== Mus musculus Excitatory amino acid transporter 4 (Slc1a6) ==

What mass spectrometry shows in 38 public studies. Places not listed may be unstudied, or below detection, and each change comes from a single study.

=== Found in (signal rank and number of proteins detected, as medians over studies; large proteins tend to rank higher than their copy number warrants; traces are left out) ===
- cerebellum: no. 350 of 3600 (11 studies, middle half 320 to 830)
- Purkinje cells: no. 840 of 2600 (1 study)
- brain: no. 2100 of 6000 (18 studies, middle half 1300 to 3400)
- embryonic fibroblasts: no. 4600 of 8800 (3 studies, 1000 to 5300)
- liver: no. 7000 of 11000 (1 study)
- kidney: no. 7200 of 11000 (1 study)

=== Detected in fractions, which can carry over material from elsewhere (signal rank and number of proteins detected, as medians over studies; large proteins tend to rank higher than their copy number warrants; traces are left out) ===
- cerebellum, synaptic membranes: no. 180 of 3000 (1 study)
- brain and spinal cord, myelin: no. 680 of 4400 (1 study)
- brain, mitochondria: no. 530 of 1900 (1 study)
- brain, membranes: no. 1100 of 4000 (2 studies, 990 to 1300)

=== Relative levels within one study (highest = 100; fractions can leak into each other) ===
- brain 100, liver 13, kidney 10
- cerebellum 100, cerebral cortex 51, hippocampus 49
- brain 100, liver 21, kidney 20
- cerebellum 100

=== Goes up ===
- 4 weeks vs 1 week of age — brain of C57BL/6J mice — 6.3x (n=9)

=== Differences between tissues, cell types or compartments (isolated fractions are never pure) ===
- isolated brain endothelial cells vs full brain tissue — Mus musculus — 16x lower (n=4)
- cerebellum vs hippocampus, males — Mus musculus synaptic membranes — 84x higher (n=4)
- cerebellum vs frontal cortex — Mus musculus — quantified only in Cerebellum (n=8)
- kidney vs brain — Mus musculus — 10x lower (n=2)
- kidney vs brain — Mus musculus — 5.1x lower (n=2)
- liver vs brain — Mus musculus — 7.8x lower (n=2)
- liver vs brain — Mus musculus — 4.9x lower (n=2)